## Drosophila melanogaster GEO07594p1 (mRpS17)

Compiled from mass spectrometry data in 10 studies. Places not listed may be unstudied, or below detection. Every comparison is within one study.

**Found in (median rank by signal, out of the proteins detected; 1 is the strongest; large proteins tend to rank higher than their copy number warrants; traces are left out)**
flight muscle | rank 600 of 2200 (1 study)
larva | rank 1900 of 5000 (1 study)
embryo | rank 1100 of 1600 (1 study)
whole body | rank 2000 of 4900 (2 studies, 1700 to 2300)
prepupa | rank 2400 of 6900 (1 study)
head | rank 3000 of 5800 (2 studies, 2800 to 3200)
testis | rank 3000 of 5700 (1 study)

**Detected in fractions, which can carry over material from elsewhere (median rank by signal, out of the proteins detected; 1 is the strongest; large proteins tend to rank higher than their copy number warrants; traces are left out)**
L2-4 cells, membranes | rank 920 of 3900 (1 study)
L2-4 cells, final pellet | rank 860 of 3300 (1 study)

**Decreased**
dissected guts of adult male Drosophila melanogaster | P. entomophila infection (16 h) vs uninfected | 1.5× (n=5)
dissected guts of adult female Drosophila melanogaster | P. entomophila infection (16 h) vs uninfected | 1.5× (n=5)

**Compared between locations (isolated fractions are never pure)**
Drosophila melanogaster | jump muscle vs flight muscle | 3.9× lower (n=2)